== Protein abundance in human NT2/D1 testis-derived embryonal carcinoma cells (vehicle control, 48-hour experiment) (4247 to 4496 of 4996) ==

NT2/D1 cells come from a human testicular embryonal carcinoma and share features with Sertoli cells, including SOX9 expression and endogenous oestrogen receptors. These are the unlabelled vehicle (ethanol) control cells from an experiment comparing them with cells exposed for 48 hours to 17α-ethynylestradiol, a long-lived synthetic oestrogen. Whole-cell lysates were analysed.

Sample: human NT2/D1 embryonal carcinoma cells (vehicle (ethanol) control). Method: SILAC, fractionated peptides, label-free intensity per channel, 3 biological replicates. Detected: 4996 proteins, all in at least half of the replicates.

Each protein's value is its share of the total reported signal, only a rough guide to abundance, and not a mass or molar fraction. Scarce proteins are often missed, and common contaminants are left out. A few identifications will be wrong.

rank	gene name	name	abundance (ppm)	found in
4247	PDRG1	p53 and DNA damage-regulated protein 1	3	3/3
4248	SLC7A6OS	Probable RNA polymerase II nuclear localization protein SLC7A6OS	3	3/3
4249	VPS35L	VPS35 endosomal protein-sorting factor-like	3	2/3
4250	RGS10	Regulator of G-protein signaling 10	3	3/3
4251	RALGAPB	Ral GTPase-activating protein subunit beta	2.9	3/3
4252	SAP130	Histone deacetylase complex subunit SAP130	2.9	3/3
4253	TANGO6	Transport and Golgi organization protein 6 homolog	2.9	3/3
4254	INTS11	Integrator complex subunit 11	2.9	2/3
4255	MZT1	Mitotic-spindle organizing protein 1	2.9	3/3
4256	CNOT4	CCR4-NOT transcription complex subunit 4	2.9	3/3
4257	TRAFD1	TRAF-type zinc finger domain-containing protein 1	2.9	3/3
4258	MAX	Protein max	2.9	3/3
4259	NANOGP1/NANOG/NANOGP8	Putative homeobox protein NANOG2	2.9	2/3
4260	SMAD1	Mothers against decapentaplegic homolog 1	2.9	2/3
4261	GTF2H2/GTF2H2C	General transcription factor IIH subunit 2	2.9	3/3
4262	THEM6	Protein THEM6	2.9	3/3
4263	PCLAF/USP17L23	PCNA-associated factor	2.9	3/3
4264	FHIP1B	FHF complex subunit HOOK-interacting protein 1B	2.9	2/3
4265	RALGPS2	Ras-specific guanine nucleotide-releasing factor RalGPS2	2.9	3/3
4266	AMBRA1	Activating molecule in BECN1-regulated autophagy protein 1	2.9	3/3
4267	NPEPL1	Probable aminopeptidase NPEPL1	2.9	3/3
4268	ZNF629	Zinc finger protein 629	2.9	3/3
4269	CUX2	Homeobox protein cut-like 2	2.8	3/3
4270	DCTN6	Dynactin subunit 6	2.8	2/3
4271	GLI3	Transcriptional activator GLI3	2.8	3/3
4272	DST	Dystonin	2.8	3/3
4273	JAG1	Protein jagged-1	2.8	3/3
4274	KRR1	KRR1 small subunit processome component homolog	2.8	2/3
4275	SPR	Sepiapterin reductase	2.8	3/3
4276	PRORP	Mitochondrial ribonuclease P catalytic subunit	2.8	3/3
4277	TRIT1	tRNA dimethylallyltransferase	2.8	3/3
4278	SEL1L	Protein sel-1 homolog 1	2.8	3/3
4279	WDR54	WD repeat-containing protein 54	2.8	2/3
4280	CD151	CD151 antigen	2.8	3/3
4281	PIKFYVE	1-phosphatidylinositol 3-phosphate 5-kinase	2.8	3/3
4282	CWF19L2	CWF19-like protein 2	2.8	3/3
4283	PDIA5	Protein disulfide-isomerase A5	2.8	2/3
4284	SPINT2	Kunitz-type protease inhibitor 2	2.8	3/3
4285	TNFRSF10B	Tumor necrosis factor receptor superfamily member 10B	2.8	3/3
4286	ZC4H2	Zinc finger C4H2 domain-containing protein	2.7	3/3
4287	ZHX2	Zinc fingers and homeoboxes protein 2	2.7	3/3
4288	AKTIP	AKT-interacting protein	2.7	2/3
4289	TMED5	Transmembrane emp24 domain-containing protein 5	2.7	3/3
4290	OPN3	Opsin-3	2.7	3/3
4291	RIMKLB	Beta-citrylglutamate synthase B	2.7	3/3
4292	PTN	Pleiotrophin	2.7	3/3
4293	DNTTIP1	Deoxynucleotidyltransferase terminal-interacting protein 1	2.7	3/3
4294	LLGL2/DHRS7/GOLGA6L4	LLGL scribble cell polarity complex component 2	2.7	3/3
4295	MAP2K7	Dual specificity mitogen-activated protein kinase kinase 7	2.7	2/3
4296	PANX1	Pannexin-1	2.7	2/3
4297	ERICH1	Glutamate-rich protein 1	2.7	3/3
4298	CSNK1E	Casein kinase I isoform epsilon	2.7	3/3
4299	HPS5	BLOC-2 complex member HPS5	2.7	2/3
4300	KATNB1	Katanin p80 WD40 repeat-containing subunit B1	2.7	3/3
4301	IFRD1	Interferon-related developmental regulator 1	2.7	3/3
4302	GUSB	Beta-glucuronidase	2.7	3/3
4303	FBXO7	F-box only protein 7	2.7	3/3
4304	FAM169A	Soluble lamin-associated protein of 75 kDa	2.7	2/3
4305	PTDSS1	Phosphatidylserine synthase 1	2.7	3/3
4306	NSMCE2/ZNF774	E3 SUMO-protein ligase NSE2	2.7	3/3
4307	MED11	Mediator of RNA polymerase II transcription subunit 11	2.7	3/3
4308	DOLPP1	Dolichyldiphosphatase 1	2.7	2/3
4309	RPP25L	Ribonuclease P protein subunit p25-like protein	2.7	3/3
4310	PCGF6	Polycomb group RING finger protein 6	2.7	3/3
4311	NECTIN3	Nectin-3	2.7	3/3
4312	RAD23A	UV excision repair protein RAD23 homolog A	2.7	2/3
4313	HSPA4L	Heat shock 70 kDa protein 4L	2.6	3/3
4314	LSAMP	Limbic system-associated membrane protein	2.6	2/3
4315	CTTNBP2NL	CTTNBP2 N-terminal-like protein	2.6	3/3
4316	VTI1B	Vesicle transport through interaction with t-SNAREs homolog 1B	2.6	3/3
4317	EED	Polycomb protein EED	2.6	3/3
4318	CAMSAP3	Calmodulin-regulated spectrin-associated protein 3	2.6	2/3
4319	USP36	Ubiquitin carboxyl-terminal hydrolase 36	2.6	3/3
4320	CEP164	Centrosomal protein of 164 kDa	2.6	2/3
4321	TRAPPC8	Trafficking protein particle complex subunit 8	2.6	3/3
4322	LSR	Lipolysis-stimulated lipoprotein receptor	2.6	2/3
4323	SLC27A4	Long-chain fatty acid transport protein 4	2.6	3/3
4324	OCLN	Occludin	2.6	3/3
4325	MPHOSPH8	M-phase phosphoprotein 8	2.6	3/3
4326	KLHL5/PPP6R2/OR7G2/…	Kelch-like protein 5	2.6	3/3
4327	MIA2	Melanoma inhibitory activity protein 2	2.6	3/3
4328	NME7	Nucleoside diphosphate kinase homolog 7	2.6	3/3
4329	XPR1	Solute carrier family 53 member 1	2.6	3/3
4330	BAIAP2	BAR/IMD domain-containing adapter protein 2	2.6	3/3
4331	MYL6B	Myosin light chain 6B	2.6	3/3
4332	OTUD4	OTU domain-containing protein 4	2.6	3/3
4333	UBR2	E3 ubiquitin-protein ligase UBR2	2.6	3/3
4334	GDPGP1	GDP-D-glucose phosphorylase 1	2.6	3/3
4335	FAM114A2	Protein FAM114A2	2.6	3/3
4336	MFN1	Mitofusin-1	2.6	3/3
4337	ABHD16A	Phosphatidylserine lipase ABHD16A	2.6	3/3
4338	CYP2A13/ZNF155	Cytochrome P450 2A13	2.5	3/3
4339	BCL2L13	Bcl-2-like protein 13	2.5	3/3
4340	PPIP5K2	Inositol hexakisphosphate and diphosphoinositol-pentakisphosphate kinase 2	2.5	3/3
4341	ELOVL1	Very long chain fatty acid elongase 1	2.5	3/3
4342	INTS6	Integrator complex subunit 6	2.5	3/3
4343	NMRAL1	NmrA-like family domain-containing protein 1	2.5	3/3
4344	RABGGTA	Geranylgeranyl transferase type-2 subunit alpha	2.5	3/3
4345	AKAP9	A-kinase anchor protein 9	2.5	3/3
4346	PCDH11X/ZBTB46	Protocadherin-11 X-linked	2.5	2/3
4347	STAT2	Signal transducer and activator of transcription 2	2.5	3/3
4348	ATG2A	Autophagy-related protein 2 homolog A	2.5	3/3
4349	KIF7	Kinesin-like protein KIF7	2.5	2/3
4350	WASH2P/WASH3P	WAS protein family homolog 2	2.5	2/3
4351	PIK3C3	Phosphatidylinositol 3-kinase catalytic subunit type 3	2.5	2/3
4352	NEXN	Nexilin	2.5	3/3
4353	FBXO30	F-box only protein 30	2.5	3/3
4354	SNUPN	Snurportin-1	2.5	3/3
4355	RB1	Retinoblastoma-associated protein	2.5	3/3
4356	VWA8	von Willebrand factor A domain-containing protein 8	2.5	2/3
4357	RMND5A	E3 ubiquitin-protein transferase RMND5A	2.5	3/3
4358	ARFGEF2	Brefeldin A-inhibited guanine nucleotide-exchange protein 2	2.5	3/3
4359	CMTM1	CKLF-like MARVEL transmembrane domain-containing protein 1	2.4	3/3
4360	GREB1L	GREB1-like protein	2.4	2/3
4361	HJURP	Holliday junction recognition protein	2.4	2/3
4362	CRYM	Ketimine reductase mu-crystallin	2.4	2/3
4363	PNISR	Arginine/serine-rich protein PNISR	2.4	2/3
4364	YIF1B	Protein YIF1B	2.4	3/3
4365	ARAF	Serine/threonine-protein kinase A-Raf	2.4	3/3
4366	RNF113A	E3 ubiquitin-protein ligase RNF113A	2.4	3/3
4367	ZNF273/SCEL/ZNF607	Zinc finger protein 273	2.4	3/3
4368	DIAPH2	Protein diaphanous homolog 2	2.4	3/3
4369	ZNF644	Zinc finger protein 644	2.4	3/3
4370	MAPK7	Mitogen-activated protein kinase 7	2.4	2/3
4371	EXD2	Exonuclease 3'-5' domain-containing protein 2	2.4	3/3
4372	TMEM167A	Protein kish-A	2.4	2/3
4373	KBTBD2	Kelch repeat and BTB domain-containing protein 2	2.4	2/3
4374	TMUB1	Transmembrane and ubiquitin-like domain-containing protein 1	2.4	2/3
4375	GCHFR	GTP cyclohydrolase 1 feedback regulatory protein	2.4	3/3
4376	NIPBL	Nipped-B-like protein	2.4	3/3
4377	THOC7	THO complex subunit 7	2.4	3/3
4378	PI4K2A	Phosphatidylinositol 4-kinase type 2-alpha	2.4	3/3
4379	PIGS	GPI-anchor transamidase component PIGS	2.4	2/3
4380	ACD	Adrenocortical dysplasia protein homolog	2.4	2/3
4381	PEX3	Peroxisomal biogenesis factor 3	2.4	3/3
4382	RWDD4	RWD domain-containing protein 4	2.4	3/3
4383	PEX6	Peroxisomal ATPase PEX6	2.4	3/3
4384	SNIP1	Smad nuclear-interacting protein 1	2.4	3/3
4385	MB21D2	Nucleotidyltransferase MB21D2	2.4	3/3
4386	L1CAM	Neural cell adhesion molecule L1	2.4	3/3
4387	MYH6/MYH7	Myosin-6	2.4	3/3
4388	ZCCHC4	rRNA N(6)-adenosine-methyltransferase ZCCHC4	2.4	3/3
4389	POM121/POM121C/POMZP3	Nuclear envelope pore membrane protein POM 121	2.4	3/3
4390	CARMIL1	F-actin-uncapping protein LRRC16A	2.4	2/3
4391	HACL1	2-hydroxyacyl-CoA lyase 1	2.4	2/3
4392	TPRG1L	Tumor protein p63-regulated gene 1-like protein	2.4	3/3
4393	TXNDC15	Thioredoxin domain-containing protein 15	2.4	2/3
4394	CHTF18	Chromosome transmission fidelity protein 18 homolog	2.3	3/3
4395	ABHD11	sn-1-specific diacylglycerol lipase ABHD11	2.3	2/3
4396	TTC5	Tetratricopeptide repeat protein 5	2.3	3/3
4397	ERI1	3'-5' exoribonuclease 1	2.3	2/3
4398	ERCC2	General transcription and DNA repair factor IIH helicase subunit XPD	2.3	3/3
4399	NRM	Nurim	2.3	2/3
4400	FZD2	Frizzled-2	2.3	3/3
4401	WASHC2C	WASH complex subunit 2C	2.3	3/3
4402	PNKP	Bifunctional polynucleotide phosphatase/kinase	2.3	2/3
4403	NT5DC3	5'-nucleotidase domain-containing protein 3	2.3	3/3
4404	ZIC2/ZIC1/ZIC3/…	Zinc finger protein ZIC 2	2.3	2/3
4405	BRMS1	Breast cancer metastasis-suppressor 1	2.3	3/3
4406	GPSM1	G-protein-signaling modulator 1	2.3	3/3
4407	RNGTT	mRNA-capping enzyme	2.3	3/3
4408	PLTP	Phospholipid transfer protein	2.3	2/3
4409	SH3BP4	SH3 domain-binding protein 4	2.3	3/3
4410	KIF1C	Kinesin-like protein KIF1C	2.3	3/3
4411	MAP4K5	Mitogen-activated protein kinase kinase kinase kinase 5	2.3	3/3
4412	MADD	MAP kinase-activating death domain protein	2.3	3/3
4413	ECD	Protein ecdysoneless homolog	2.3	3/3
4414	GNB1L	Guanine nucleotide-binding protein subunit beta-like protein 1	2.3	3/3
4415	FBF1	Fas-binding factor 1	2.3	3/3
4416	TMEM115	Transmembrane protein 115	2.3	3/3
4417	PHLDB1	Pleckstrin homology-like domain family B member 1	2.3	3/3
4418	ZC3H8	Zinc finger CCCH domain-containing protein 8	2.2	2/3
4419	CLK2	Dual specificity protein kinase CLK2	2.2	2/3
4420	SECISBP2	Selenocysteine insertion sequence-binding protein 2	2.2	3/3
4421	MTFR1L	Mitochondrial fission regulator 1-like	2.2	3/3
4422	ACBD7	Acyl-CoA-binding domain-containing protein 7	2.2	3/3
4423	BPGM	Bisphosphoglycerate mutase	2.2	3/3
4424	CHCHD5/REEP4/PRG2	Coiled-coil-helix-coiled-coil-helix domain-containing protein 5	2.2	3/3
4425	EPHA2	Ephrin type-A receptor 2	2.2	3/3
4426	JARID2	Protein Jumonji	2.2	3/3
4427	TNFRSF1A	Tumor necrosis factor receptor superfamily member 1A	2.2	3/3
4428	ZNF219	Zinc finger protein 219	2.2	3/3
4429	ERBB2	Receptor tyrosine-protein kinase erbB-2	2.2	3/3
4430	ARL14EP	ARL14 effector protein	2.2	3/3
4431	MBD1	Methyl-CpG-binding domain protein 1	2.2	3/3
4432	SLC35A2	UDP-galactose translocator	2.2	3/3
4433	MTMR6	Phosphatidylinositol-3,5-bisphosphate 3-phosphatase MTMR6	2.2	3/3
4434	HAUS7	HAUS augmin-like complex subunit 7	2.2	3/3
4435	GMPR2/RGS6/ITGBL1	GMP reductase 2	2.2	3/3
4436	TAF1	Transcription initiation factor TFIID subunit 1	2.2	3/3
4437	PTPN6	Tyrosine-protein phosphatase non-receptor type 6	2.2	3/3
4438	FAM107B	Protein FAM107B	2.2	3/3
4439	HDAC4	Histone deacetylase 4	2.2	3/3
4440	CDC7	Cell division cycle 7-related protein kinase	2.2	3/3
4441	KDM8	Bifunctional peptidase and arginyl-hydroxylase JMJD5	2.2	2/3
4442	SYT6	Synaptotagmin-6	2.2	3/3
4443	RALBP1	RalA-binding protein 1	2.2	3/3
4444	MTCL1	Microtubule cross-linking factor 1	2.1	3/3
4445	SP4	Transcription factor Sp4	2.1	3/3
4446	CAMSAP2	Calmodulin-regulated spectrin-associated protein 2	2.1	2/3
4447	TRIM65	E3 ubiquitin-protein ligase TRIM65	2.1	2/3
4448	RCHY1	RING finger and CHY zinc finger domain-containing protein 1	2.1	3/3
4449	MARK1	Serine/threonine-protein kinase MARK1	2.1	3/3
4450	QRFP	Orexigenic neuropeptide QRFP	2.1	3/3
4451	PUS7L	Pseudouridylate synthase PUS7L	2.1	3/3
4452	GALE	UDP-glucose 4-epimerase	2.1	3/3
4453	NFRKB	Nuclear factor related to kappa-B-binding protein	2.1	2/3
4454	FCGR2B/ZNF337	Low affinity immunoglobulin gamma Fc region receptor II-b	2.1	3/3
4455	NEDD1	Protein NEDD1	2.1	3/3
4456	RMDN1	Regulator of microtubule dynamics protein 1	2.1	3/3
4457	EHHADH	Peroxisomal bifunctional enzyme	2.1	3/3
4458	APH1A	Gamma-secretase subunit APH-1A	2.1	3/3
4459	KMT2D	Histone-lysine N-methyltransferase 2D	2.1	3/3
4460	RBM4B	RNA-binding protein 4B	2.1	2/3
4461	NPC1	NPC intracellular cholesterol transporter 1	2.1	3/3
4462	NDUFA7	NADH dehydrogenase [ubiquinone] 1 alpha subcomplex subunit 7	2.1	3/3
4463	KSR1	Kinase suppressor of Ras 1	2.1	3/3
4464	DNASE2	Deoxyribonuclease-2-alpha	2	2/3
4465	SPAST	Spastin	2	3/3
4466	DNAJC5	DnaJ homolog subfamily C member 5	2	3/3
4467	VMA22	Vacuolar ATPase assembly protein VMA22	2	2/3
4468	ITGA2	Integrin alpha-2	2	3/3
4469	MED18	Mediator of RNA polymerase II transcription subunit 18	2	3/3
4470	RASA2	Ras GTPase-activating protein 2	2	2/3
4471	RP2	Protein XRP2	2	3/3
4472	SOX11	Transcription factor SOX-11	2	2/3
4473	HSPG2	Basement membrane-specific heparan sulfate proteoglycan core protein	2	2/3
4474	POLE2	DNA polymerase epsilon subunit 2	2	3/3
4475	RABEP2	Rab GTPase-binding effector protein 2	2	3/3
4476	DOCK6	Dedicator of cytokinesis protein 6	2	3/3
4477	GCFC2	Intron Large complex component GCFC2	2	3/3
4478	CPNE2	Copine-2	2	2/3
4479	PRDM14	PR domain zinc finger protein 14	2	3/3
4480	KATNA1	Katanin p60 ATPase-containing subunit A1	2	3/3
4481	UNC119	Protein unc-119 homolog A	2	2/3
4482	FXYD6	FXYD domain-containing ion transport regulator 6	2	3/3
4483	BAK1	Bcl-2 homologous antagonist/killer	2	3/3
4484	DHX33	ATP-dependent RNA helicase DHX33	2	3/3
4485	SASS6	Spindle assembly abnormal protein 6 homolog	2	3/3
4486	SIN3B	Paired amphipathic helix protein Sin3b	2	3/3
4487	TRMT2A	tRNA (uracil-5-)-methyltransferase homolog A	2	3/3
4488	RABAC1	Prenylated Rab acceptor protein 1	1.9	2/3
4489	MUTYH	Adenine DNA glycosylase	1.9	3/3
4490	CDCA5	Sororin	1.9	3/3
4491	LPCAT4	Lysophospholipid acyltransferase LPCAT4	1.9	3/3
4492	NIBAN1	Protein Niban 1	1.9	3/3
4493	CEMIP2	Cell surface hyaluronidase CEMIP2	1.9	3/3
4494	SNX33	Sorting nexin-33	1.9	3/3
4495	DSN1	Kinetochore-associated protein DSN1 homolog	1.9	2/3
4496	TDRKH	Tudor and KH domain-containing protein	1.9	3/3